Title: Protein content of uninfected primary human brain pericytes in culture (rows 1–406 of 6496)

Primary pericytes isolated from healthy human brain cortex were grown in pericyte growth medium and left uninfected, as controls for a viral infection study. Pericytes wrap brain capillaries and help maintain the blood-brain barrier. Whole-cell proteins were measured by TMTpro isobaric-tag mass spectrometry.

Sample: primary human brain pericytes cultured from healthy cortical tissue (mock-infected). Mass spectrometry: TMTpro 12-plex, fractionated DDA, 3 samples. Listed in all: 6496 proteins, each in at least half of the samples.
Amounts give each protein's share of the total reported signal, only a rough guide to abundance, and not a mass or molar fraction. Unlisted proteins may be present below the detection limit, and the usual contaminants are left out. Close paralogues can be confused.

Neuroblast differentiation-associated protein AHNAK (AHNAK): 16000 ppm; Plectin (PLEC): 14000 ppm; Vimentin (VIM): 12000 ppm; Glyceraldehyde-3-phosphate dehydrogenase (GAPDH): 11000 ppm; Annexin A2 (ANXA2): 11000 ppm; Prelamin-A/C (LMNA): 6600 ppm; Myosin-9 (MYH9): 6200 ppm; Filamin-A (FLNA): 6100 ppm; Pyruvate kinase PKM (PKM): 5600 ppm; Endoplasmin (HSP90B1): 4900 ppm; Protein disulfide-isomerase A3 (PDIA3): 4700 ppm.
Histone H4 (H4C1): 4600 ppm; Protein disulfide-isomerase (P4HB): 4500 ppm; Superoxide dismutase [Mn], mitochondrial (SOD2): 4300 ppm; ATP synthase F(1) complex subunit alpha, mitochondrial (ATP5F1A): 4100 ppm; Alpha-enolase (ENO1): 4000 ppm; Cytoplasmic dynein 1 heavy chain 1 (DYNC1H1): 4000 ppm; Filamin-C (FLNC): 3900 ppm; Endoplasmic reticulum chaperone BiP (HSPA5): 3700 ppm; Nucleophosmin (NPM1): 3700 ppm; Clathrin heavy chain 1 (CLTC): 3500 ppm; Filamin-B (FLNB): 3500 ppm.
Transketolase (TKT): 3300 ppm; Annexin A6 (ANXA6): 3300 ppm; Heat shock cognate 71 kDa protein (HSPA8): 3200 ppm; DNA-dependent protein kinase catalytic subunit (PRKDC): 3200 ppm; 60 kDa heat shock protein, mitochondrial (HSPD1): 3000 ppm; Calreticulin (CALR): 3000 ppm; Talin-1 (TLN1): 2900 ppm; Spectrin alpha chain, non-erythrocytic 1 (SPTAN1): 2700 ppm; Aldo-keto reductase family 1 member B1 (AKR1B1): 2700 ppm; Transaldolase (TALDO1): 2700 ppm; Trifunctional enzyme subunit alpha, mitochondrial (HADHA): 2700 ppm.
Stress-70 protein, mitochondrial (HSPA9): 2700 ppm; L-lactate dehydrogenase A chain (LDHA): 2500 ppm; Peroxisomal multifunctional enzyme type 2 (HSD17B4): 2500 ppm; Nucleolin (NCL): 2500 ppm; Phosphoglycerate kinase 1 (PGK1): 2400 ppm; Elongation factor 2 (EEF2): 2400 ppm; Heterogeneous nuclear ribonucleoproteins A2/B1 (HNRNPA2B1): 2300 ppm; Annexin A1 (ANXA1): 2300 ppm; Peptidyl-prolyl cis-trans isomerase A (PPIA): 2300 ppm; Non-selective voltage-gated ion channel VDAC1 (VDAC1): 2300 ppm; Ribosome-binding protein 1 (RRBP1): 2300 ppm.
Heterogeneous nuclear ribonucleoprotein U (HNRNPU): 2200 ppm; Peptidyl-prolyl cis-trans isomerase B (PPIB): 2200 ppm; Aspartyl/asparaginyl beta-hydroxylase (ASPH): 2200 ppm; Periplakin (PPL): 2200 ppm; Small ribosomal subunit protein uS5 (RPS2): 2100 ppm; Annexin A5 (ANXA5): 2100 ppm; Alpha-actinin-4 (ACTN4): 2100 ppm; Major vault protein (MVP): 2000 ppm; Fructose-bisphosphate aldolase A (ALDOA): 2000 ppm; Aminopeptidase N (ANPEP): 2000 ppm; L-lactate dehydrogenase B chain (LDHB): 2000 ppm.
Elongation factor 1-alpha 1 (EEF1A1): 2000 ppm; Moesin (MSN): 1900 ppm; Cytoskeleton-associated protein 4 (CKAP4): 1900 ppm; Heterogeneous nuclear ribonucleoprotein M (HNRNPM): 1900 ppm; Spectrin beta chain, non-erythrocytic 1 (SPTBN1): 1900 ppm; Large ribosomal subunit protein uL3 (RPL3): 1900 ppm; Interferon-induced GTP-binding protein Mx1 (MX1): 1900 ppm; Fibronectin (FN1): 1900 ppm; Prolow-density lipoprotein receptor-related protein 1 (LRP1): 1900 ppm; Transitional endoplasmic reticulum ATPase (VCP): 1900 ppm; Protein disulfide-isomerase A4 (PDIA4): 1800 ppm.
ATP synthase F(1) complex subunit beta, mitochondrial (ATP5F1B): 1800 ppm; Fatty acid synthase (FASN): 1800 ppm; Glucose-6-phosphate 1-dehydrogenase (G6PD): 1800 ppm; Vinculin (VCL): 1800 ppm; Heat shock protein HSP 90-beta (HSP90AB1): 1800 ppm; Ras GTPase-activating-like protein IQGAP1 (IQGAP1): 1800 ppm; Glycogen phosphorylase, brain form (PYGB): 1800 ppm; Signal transducer and activator of transcription 1-alpha/beta (STAT1): 1700 ppm; Small ribosomal subunit protein RACK1 (RACK1): 1700 ppm; Large ribosomal subunit protein eL6 (RPL6): 1700 ppm; Peptidyl-prolyl cis-trans isomerase FKBP5 (FKBP5): 1700 ppm.
Peroxiredoxin-1 (PRDX1): 1700 ppm; Hexokinase-1 (HK1): 1700 ppm; Heterogeneous nuclear ribonucleoproteins C1/C2 (HNRNPC): 1700 ppm; Heterogeneous nuclear ribonucleoprotein A1 (HNRNPA1): 1700 ppm; Long-chain-fatty-acid--CoA ligase 1 (ACSL1): 1700 ppm; Kinectin (KTN1): 1700 ppm; Dolichyl-diphosphooligosaccharide--protein glycosyltransferase subunit 1 (RPN1): 1700 ppm; Pyruvate carboxylase, mitochondrial (PC): 1600 ppm; Epoxide hydrolase 1 (EPHX1): 1600 ppm; Galectin-1 (LGALS1): 1500 ppm; Triosephosphate isomerase (TPI1): 1500 ppm.
Heat shock 70 kDa protein 4 (HSPA4): 1500 ppm; Actin, cytoplasmic 1 (ACTB): 1500 ppm; Microtubule-associated protein 4 (MAP4): 1500 ppm; Ubiquitin-like modifier-activating enzyme 1 (UBA1): 1500 ppm; Small ribosomal subunit protein eS1 (RPS3A): 1500 ppm; Small ribosomal subunit protein uS4 (RPS9): 1500 ppm; Protein AHNAK2 (AHNAK2): 1400 ppm; Neutral alpha-glucosidase AB (GANAB): 1400 ppm; Staphylococcal nuclease domain-containing protein 1 (SND1): 1400 ppm; ATP-citrate synthase (ACLY): 1400 ppm; Adenylyl cyclase-associated protein 1 (CAP1): 1400 ppm.
T-complex protein 1 subunit epsilon (CCT5): 1400 ppm; Large ribosomal subunit protein uL30 (RPL7): 1400 ppm; WD repeat-containing protein 1 (WDR1): 1400 ppm; Lamin-B1 (LMNB1): 1400 ppm; Vigilin (HDLBP): 1400 ppm; Peroxiredoxin-6 (PRDX6): 1400 ppm; Cathepsin D (CTSD): 1400 ppm; Non-selective voltage-gated ion channel VDAC2 (VDAC2): 1400 ppm; MICOS complex subunit MIC60 (IMMT): 1400 ppm; X-ray repair cross-complementing protein 6 (XRCC6): 1300 ppm; Serpin H1 (SERPINH1): 1300 ppm.
Large ribosomal subunit protein uL4 (RPL4): 1300 ppm; Myoferlin (MYOF): 1300 ppm; Sodium/potassium-transporting ATPase subunit alpha-1 (ATP1A1): 1300 ppm; Malate dehydrogenase, mitochondrial (MDH2): 1300 ppm; Keratin, type I cytoskeletal 18 (KRT18): 1300 ppm; Small ribosomal subunit protein uS3 (RPS3): 1300 ppm; Caveolae-associated protein 1 (CAVIN1): 1300 ppm; Large ribosomal subunit protein eL19 (RPL19): 1300 ppm; Heterogeneous nuclear ribonucleoprotein A3 (HNRNPA3): 1300 ppm; Small ribosomal subunit protein uS17 (RPS11): 1300 ppm; Bifunctional glutamate/proline--tRNA ligase (EPRS1): 1300 ppm.
Calnexin (CANX): 1300 ppm; Stress-induced-phosphoprotein 1 (STIP1): 1200 ppm; Thioredoxin (TXN): 1200 ppm; Solute carrier family 25 member 3 (SLC25A3): 1200 ppm; Lupus La protein (SSB): 1200 ppm; Leucine-rich PPR motif-containing protein, mitochondrial (LRPPRC): 1200 ppm; Elongation factor Tu, mitochondrial (TUFM): 1200 ppm; Large ribosomal subunit protein uL18 (RPL5): 1200 ppm; Coatomer subunit alpha (COPA): 1200 ppm; Matrin-3 (MATR3): 1200 ppm; Deoxynucleoside triphosphate triphosphohydrolase SAMHD1 (SAMHD1): 1200 ppm.
Rho GDP-dissociation inhibitor 1 (ARHGDIA): 1200 ppm; Eukaryotic translation initiation factor 4 gamma 1 (EIF4G1): 1200 ppm; Large ribosomal subunit protein uL1 (RPL10A): 1200 ppm; Lamin-B2 (LMNB2): 1200 ppm; Alpha-actinin-1 (ACTN1): 1200 ppm; Procollagen-lysine,2-oxoglutarate 5-dioxygenase 2 (PLOD2): 1200 ppm; 6-phosphogluconate dehydrogenase, decarboxylating (PGD): 1200 ppm; Gamma-interferon-inducible protein 16 (IFI16): 1200 ppm; Interleukin enhancer-binding factor 3 (ILF3): 1200 ppm; Aconitate hydratase, mitochondrial (ACO2): 1200 ppm; Large ribosomal subunit protein eL21 (RPL21): 1200 ppm.
5'-nucleotidase (NT5E): 1200 ppm; X-ray repair cross-complementing protein 5 (XRCC5): 1200 ppm; Splicing factor, proline- and glutamine-rich (SFPQ): 1100 ppm; ATP-dependent RNA helicase A (DHX9): 1100 ppm; Heat shock protein HSP 90-alpha (HSP90AA1): 1100 ppm; Non-POU domain-containing octamer-binding protein (NONO): 1100 ppm; B-cell receptor-associated protein 31 (BCAP31): 1100 ppm; T-complex protein 1 subunit eta (CCT7): 1100 ppm; Cullin-4B (CUL4B): 1100 ppm; Glutamate dehydrogenase 1, mitochondrial (GLUD1): 1100 ppm; Heterogeneous nuclear ribonucleoprotein K (HNRNPK): 1100 ppm.
Stalled ribosome sensor GCN1 (GCN1): 1100 ppm; Prohibitin-2 (PHB2): 1100 ppm; ATP synthase F(1) complex subunit gamma, mitochondrial (ATP5F1C): 1100 ppm; Histone H1.5 (H1-5): 1100 ppm; EH domain-containing protein 2 (EHD2): 1100 ppm; T-complex protein 1 subunit beta (CCT2): 1100 ppm; E3 ubiquitin-protein ligase RNF213 (RNF213): 1100 ppm; Trifunctional enzyme subunit beta, mitochondrial (HADHB): 1000 ppm; Cytosolic 10-formyltetrahydrofolate dehydrogenase (ALDH1L1): 1000 ppm; 26S proteasome non-ATPase regulatory subunit 2 (PSMD2): 1000 ppm; 10 kDa heat shock protein, mitochondrial (HSPE1): 1000 ppm.
Large ribosomal subunit protein uL2 (RPL8): 1000 ppm; UDP-glucose:glycoprotein glucosyltransferase 1 (UGGT1): 1000 ppm; Hypoxia up-regulated protein 1 (HYOU1): 1000 ppm; Heat shock protein beta-1 (HSPB1): 1000 ppm; T-complex protein 1 subunit theta (CCT8): 1000 ppm; Nuclear mitotic apparatus protein 1 (NUMA1): 1000 ppm; Profilin-1 (PFN1): 1000 ppm; Large ribosomal subunit protein eL15 (RPL15): 990 ppm; Pre-mRNA-processing-splicing factor 8 (PRPF8): 990 ppm; Large ribosomal subunit protein eL8 (RPL7A): 980 ppm; Large ribosomal subunit protein eL28 (RPL28): 980 ppm.
Glucosidase 2 subunit beta (PRKCSH): 980 ppm; Puromycin-sensitive aminopeptidase (NPEPPS): 970 ppm; Nucleoprotein TPR (TPR): 970 ppm; Small ribosomal subunit protein uS15 (RPS13): 970 ppm; T-complex protein 1 subunit gamma (CCT3): 970 ppm; Endoplasmic reticulum aminopeptidase 1 (ERAP1): 970 ppm; Small ribosomal subunit protein eS4, X isoform (RPS4X): 970 ppm; DNA damage-binding protein 1 (DDB1): 970 ppm; Double-stranded RNA-specific adenosine deaminase (ADAR): 960 ppm; Prostaglandin reductase 1 (PTGR1): 960 ppm; Glucose-6-phosphate isomerase (GPI): 950 ppm.
Heat shock 70 kDa protein 1B (HSPA1B): 950 ppm; Coatomer subunit beta' (COPB2): 940 ppm; Alpha-aminoadipic semialdehyde dehydrogenase (ALDH7A1): 930 ppm; Cation-independent mannose-6-phosphate receptor (IGF2R): 920 ppm; Microtubule-associated protein 1B (MAP1B): 920 ppm; T-complex protein 1 subunit delta (CCT4): 920 ppm; Elongation factor 1-gamma (EEF1G): 920 ppm; Dihydropyrimidinase-related protein 2 (DPYSL2): 900 ppm; 1,4-alpha-glucan-branching enzyme (GBE1): 900 ppm; Large ribosomal subunit protein uL13 (RPL13A): 900 ppm; Large ribosomal subunit protein eL33 (RPL35A): 900 ppm.
Titin (TTN): 900 ppm; Coatomer subunit beta (COPB1): 900 ppm; Transferrin receptor protein 1 (TFRC): 890 ppm; Parkinson disease protein 7 (PARK7): 890 ppm; Small ribosomal subunit protein eS19 (RPS19): 890 ppm; Reticulocalbin-1 (RCN1): 880 ppm; Cullin-associated NEDD8-dissociated protein 1 (CAND1): 880 ppm; Protein disulfide-isomerase A6 (PDIA6): 860 ppm; Nucleoside diphosphate kinase B (NME2): 860 ppm; T-complex protein 1 subunit zeta (CCT6A): 860 ppm; Cytosol aminopeptidase (LAP3): 860 ppm.
Caveolin-1 (CAV1): 860 ppm; Protein transport protein Sec31A (SEC31A): 860 ppm; Amine oxidase [flavin-containing] A (MAOA): 860 ppm; Eukaryotic translation initiation factor 3 subunit A (EIF3A): 860 ppm; T-complex protein 1 subunit alpha (TCP1): 850 ppm; 4-trimethylaminobutyraldehyde dehydrogenase (ALDH9A1): 850 ppm; Large ribosomal subunit protein eL14 (RPL14): 850 ppm; Acetyl-CoA acetyltransferase, mitochondrial (ACAT1): 850 ppm; Histone H3-7 (H3-7): 840 ppm; Cytochrome b-c1 complex subunit 2, mitochondrial (UQCRC2): 840 ppm; Ubiquitin carboxyl-terminal hydrolase isozyme L1 (UCHL1): 840 ppm.
Aspartate aminotransferase, mitochondrial (GOT2): 840 ppm; C-1-tetrahydrofolate synthase, cytoplasmic (MTHFD1): 830 ppm; Integrin beta-1 (ITGB1): 830 ppm; Src substrate cortactin (CTTN): 830 ppm; Interferon-induced GTP-binding protein Mx2 (MX2): 830 ppm; Heterochromatin protein 1-binding protein 3 (HP1BP3): 830 ppm; Programmed cell death 6-interacting protein (PDCD6IP): 820 ppm; Thioredoxin-dependent peroxide reductase, mitochondrial (PRDX3): 810 ppm; Alcohol dehydrogenase class-3 (ADH5): 810 ppm; Electron transfer flavoprotein subunit beta (ETFB): 810 ppm; Septin-9 (SEPTIN9): 800 ppm.
Small ribosomal subunit protein eS6 (RPS6): 800 ppm; Heterogeneous nuclear ribonucleoprotein D0 (HNRNPD): 800 ppm; Cathepsin B (CTSB): 800 ppm; ATP synthase peripheral stalk subunit OSCP, mitochondrial (ATP5PO): 790 ppm; Dipeptidyl peptidase 4 (DPP4): 790 ppm; Radixin (RDX): 790 ppm; Proliferation-associated protein 2G4 (PA2G4): 780 ppm; Isoleucine--tRNA ligase, cytoplasmic (IARS1): 780 ppm; Ezrin (EZR): 780 ppm; Catalase (CAT): 780 ppm; UDP-glucose 6-dehydrogenase (UGDH): 770 ppm.
Fumarate hydratase, mitochondrial (FH): 760 ppm; 26S proteasome non-ATPase regulatory subunit 1 (PSMD1): 760 ppm; Poly [ADP-ribose] polymerase 1 (PARP1): 760 ppm; Protein PML (PML): 750 ppm; Nicotinamide phosphoribosyltransferase (NAMPT): 750 ppm; 2'-5'-oligoadenylate synthase 3 (OAS3): 750 ppm; Protein ERGIC-53 (LMAN1): 750 ppm; Presequence protease, mitochondrial (PITRM1): 750 ppm; 2'-5'-oligoadenylate synthase 2 (OAS2): 750 ppm; Actin-related protein 2/3 complex subunit 2 (ARPC2): 740 ppm; Vesicle-associated membrane protein-associated protein A (VAPA): 740 ppm.
Caldesmon (CALD1): 740 ppm; Prolyl 4-hydroxylase subunit alpha-1 (P4HA1): 730 ppm; Arginine--tRNA ligase, cytoplasmic (RARS1): 730 ppm; Leucine--tRNA ligase, cytoplasmic (LARS1): 730 ppm; Cytochrome c oxidase subunit 4 isoform 1, mitochondrial (COX4I1): 720 ppm; Beta-2-microglobulin (B2M): 720 ppm; Enoyl-CoA hydratase, mitochondrial (ECHS1): 720 ppm; Glutathione S-transferase P (GSTP1): 720 ppm; Splicing factor 3B subunit 1 (SF3B1): 710 ppm; Heterogeneous nuclear ribonucleoprotein A/B (HNRNPAB): 710 ppm; Thioredoxin reductase 1, cytoplasmic (TXNRD1): 710 ppm.
Small ribosomal subunit protein eS8 (RPS8): 710 ppm; Protein S100-A10 (S100A10): 710 ppm; Actin-related protein 2/3 complex subunit 1B (ARPC1B): 710 ppm; Histone H2A type 2-C (H2AC20): 700 ppm; Cytoplasmic aconitate hydratase (ACO1): 700 ppm; Heterogeneous nuclear ribonucleoprotein L (HNRNPL): 700 ppm; Serine hydroxymethyltransferase, mitochondrial (SHMT2): 700 ppm; Glycine--tRNA ligase (GARS1): 690 ppm; 14-3-3 protein zeta/delta (YWHAZ): 690 ppm; Mitochondrial adenyl nucleotide antiporter SLC25A24 (SLC25A24): 690 ppm; Heterogeneous nuclear ribonucleoprotein R (HNRNPR): 690 ppm.
Aldehyde dehydrogenase family 3 member A2 (ALDH3A2): 690 ppm; Malate dehydrogenase, cytoplasmic (MDH1): 680 ppm; Transcription intermediary factor 1-beta (TRIM28): 680 ppm; Coatomer subunit delta (ARCN1): 680 ppm; Proteasome activator complex subunit 1 (PSME1): 680 ppm; Protein S100-A6 (S100A6): 680 ppm; UTP--glucose-1-phosphate uridylyltransferase (UGP2): 670 ppm; Lysine--tRNA ligase (KARS1): 670 ppm; Small ribosomal subunit protein uS9 (RPS16): 670 ppm; U5 small nuclear ribonucleoprotein 200 kDa helicase (SNRNP200): 670 ppm; Utrophin (UTRN): 660 ppm.
Dolichyl-diphosphooligosaccharide--protein glycosyltransferase subunit 2 (RPN2): 660 ppm; Fatty acid CoA ligase Acsl3 (ACSL3): 660 ppm; 26S proteasome non-ATPase regulatory subunit 3 (PSMD3): 660 ppm; Early endosome antigen 1 (EEA1): 650 ppm; V-type proton ATPase catalytic subunit A (ATP6V1A): 650 ppm; Glutathione hydrolase 5 proenzyme (GGT5): 650 ppm; Actin-related protein 2 (ACTR2): 650 ppm; Dystonin (DST): 650 ppm; Large ribosomal subunit protein eL20 (RPL18A): 650 ppm; Endoplasmic reticulum metallopeptidase 1 (ERMP1): 650 ppm; Glutamine--tRNA ligase (QARS1): 650 ppm.
Isocitrate dehydrogenase [NADP] cytoplasmic (IDH1): 640 ppm; Eukaryotic translation initiation factor 2 subunit 3 (EIF2S3): 640 ppm; 2,4-dienoyl-CoA reductase [(3E)-enoyl-CoA-producing], mitochondrial (DECR1): 640 ppm; Calpain-2 catalytic subunit (CAPN2): 640 ppm; Interleukin enhancer-binding factor 2 (ILF2): 640 ppm; Small ribosomal subunit protein uS13 (RPS18): 640 ppm; Large ribosomal subunit protein uL11 (RPL12): 640 ppm; Large ribosomal subunit protein eL13 (RPL13): 640 ppm; S-adenosylmethionine synthase isoform type-2 (MAT2A): 640 ppm; Bifunctional purine biosynthesis protein ATIC (ATIC): 640 ppm; Coatomer subunit gamma-1 (COPG1): 640 ppm.
Perilipin-3 (PLIN3): 640 ppm; Proteasome subunit alpha type-3 (PSMA3): 630 ppm; Isocitrate dehydrogenase [NADP], mitochondrial (IDH2): 630 ppm; ATP-dependent RNA helicase DDX1 (DDX1): 630 ppm; Myosin-10 (MYH10): 630 ppm; F-actin-capping protein subunit beta (CAPZB): 630 ppm; LIM and SH3 domain protein 1 (LASP1): 630 ppm; Large ribosomal subunit protein eL37 (RPL37): 630 ppm; Integrin alpha-3 (ITGA3): 630 ppm; CD109 antigen (CD109): 620 ppm; Calumenin (CALU): 620 ppm.
Plastin-3 (PLS3): 620 ppm; Citrate synthase, mitochondrial (CS): 620 ppm; Non-selective voltage-gated ion channel VDAC3 (VDAC3): 620 ppm; Large ribosomal subunit protein uL29 (RPL35): 620 ppm; GTP:AMP phosphotransferase AK3, mitochondrial (AK3): 620 ppm; Asparagine--tRNA ligase, cytoplasmic (NARS1): 610 ppm; Thioredoxin domain-containing protein 5 (TXNDC5): 610 ppm; Argininosuccinate synthase (ASS1): 610 ppm; Small ribosomal subunit protein eS17 (RPS17): 610 ppm; Golgin subfamily B member 1 (GOLGB1): 610 ppm; ATP-dependent 6-phosphofructokinase, platelet type (PFKP): 610 ppm.
Serpin B5 (SERPINB5): 610 ppm; Phosphoglucomutase-1 (PGM1): 610 ppm; Elongation factor 1-beta (EEF1B2): 610 ppm; Splicing factor 3B subunit 3 (SF3B3): 600 ppm; Hydroxyacyl-coenzyme A dehydrogenase, mitochondrial (HADH): 600 ppm; Proteasome activator complex subunit 2 (PSME2): 600 ppm; Dolichyl-diphosphooligosaccharide--protein glycosyltransferase 48 kDa subunit (DDOST): 600 ppm; Cofilin-1 (CFL1): 600 ppm; Probable ATP-dependent RNA helicase DDX5 (DDX5): 600 ppm; Alpha-2-macroglobulin receptor-associated protein (LRPAP1): 600 ppm; 14-3-3 protein epsilon (YWHAE): 590 ppm.
Reticulon-4 (RTN4): 590 ppm; Ras-related protein Rab-7a (RAB7A): 590 ppm; Polypyrimidine tract-binding protein 1 (PTBP1): 590 ppm; Superoxide dismutase [Cu-Zn] (SOD1): 590 ppm; Long-chain-fatty-acid--CoA ligase 4 (ACSL4): 580 ppm; Collagen alpha-1(VI) chain (COL6A1): 580 ppm; Peroxiredoxin-2 (PRDX2): 580 ppm; Valine--tRNA ligase (VARS1): 580 ppm; Isoleucine--tRNA ligase, mitochondrial (IARS2): 580 ppm; Annexin A11 (ANXA11): 580 ppm; NAD(P)H dehydrogenase [quinone] 1 (NQO1): 580 ppm.
Coronin-1C (CORO1C): 580 ppm; AP-2 complex subunit beta (AP2B1): 580 ppm; Bifunctional phosphoribosylaminoimidazole carboxylase/phosphoribosylaminoimidazole succinocarboxamide synthetase (PAICS): 580 ppm; Prohibitin 1 (PHB1): 570 ppm; Phosphoglycerate mutase 1 (PGAM1): 570 ppm; Actin-related protein 3 (ACTR3): 570 ppm; Unconventional myosin-Ic (MYO1C): 570 ppm; Core histone macro-H2A.1 (MACROH2A1): 570 ppm; Interferon-induced, double-stranded RNA-activated protein kinase (EIF2AK2): 570 ppm; Leucine-rich repeat-containing protein 59 (LRRC59): 570 ppm; Delta-1-pyrroline-5-carboxylate synthase (ALDH18A1): 570 ppm.
RuvB-like 2 (RUVBL2): 570 ppm; Protein arginine N-methyltransferase 1 (PRMT1): 570 ppm; Mitochondrial import receptor subunit TOM70 (TOMM70): 570 ppm; Trifunctional purine biosynthetic protein adenosine-3 (GART): 560 ppm; Importin subunit beta-1 (KPNB1): 560 ppm; Rab GDP dissociation inhibitor beta (GDI2): 560 ppm; Dihydropyrimidinase-related protein 3 (DPYSL3): 560 ppm; Large ribosomal subunit protein uL23 (RPL23A): 560 ppm; Golgi apparatus protein 1 (GLG1): 560 ppm; Transgelin-2 (TAGLN2): 560 ppm; Sarcoplasmic/endoplasmic reticulum calcium ATPase 2 (ATP2A2): 560 ppm.
Adipocyte plasma membrane-associated protein (APMAP): 560 ppm; Chloride intracellular channel protein 1 (CLIC1): 560 ppm; Heterogeneous nuclear ribonucleoprotein Q (SYNCRIP): 560 ppm; DNA repair protein RAD50 (RAD50): 560 ppm; Glutathione reductase, mitochondrial (GSR): 550 ppm; Septin-7 (SEPTIN7): 550 ppm; ATP-dependent DNA helicase Q1 (RECQL): 550 ppm; Far upstream element-binding protein 2 (KHSRP): 550 ppm; AP-2 complex subunit mu (AP2M1): 550 ppm; Protein Niban 2 (NIBAN2): 550 ppm; NADH-cytochrome b5 reductase 3 (CYB5R3): 550 ppm.
Septin-2 (SEPTIN2): 540 ppm; 2-oxoglutarate dehydrogenase complex component E1 (OGDH): 540 ppm; E3 ubiquitin-protein ligase HUWE1 (HUWE1): 540 ppm; Laminin subunit gamma-1 (LAMC1): 540 ppm; Sterol carrier protein 2 (SCP2): 540 ppm; Protein mono-ADP-ribosyltransferase PARP4 (PARP4): 540 ppm; Large ribosomal subunit protein eL24 (RPL24): 540 ppm; Complement C3 (C3): 540 ppm; Eukaryotic translation initiation factor 3 subunit C (EIF3C): 540 ppm; NAD(P) transhydrogenase, mitochondrial (NNT): 530 ppm; Antiviral innate immune response effector IFIT1 (IFIT1): 530 ppm.
Extended synaptotagmin-1 (ESYT1): 530 ppm; Dihydrolipoyllysine-residue succinyltransferase component of 2-oxoglutarate dehydrogenase complex, mitochondrial (DLST): 530 ppm; Adenosylhomocysteinase (AHCY): 530 ppm; Proteasome subunit alpha type-6 (PSMA6): 530 ppm; eIF5-mimic protein 2 (BZW1): 530 ppm; Thyroid hormone receptor-associated protein 3 (THRAP3): 520 ppm; Inorganic pyrophosphatase 2, mitochondrial (PPA2): 520 ppm; Large ribosomal subunit protein eL32 (RPL32): 520 ppm; Prolyl 4-hydroxylase subunit alpha-2 (P4HA2): 520 ppm; Leukotriene A-4 hydrolase (LTA4H): 520 ppm.

AHNAK, plectin, vimentin, GAPDH and annexin A2 lead the list. Glycolytic enzymes (GAPDH, pyruvate kinase, enolase, phosphoglycerate kinase, lactate dehydrogenase A) and pentose-phosphate enzymes (transketolase, transaldolase) are prominent.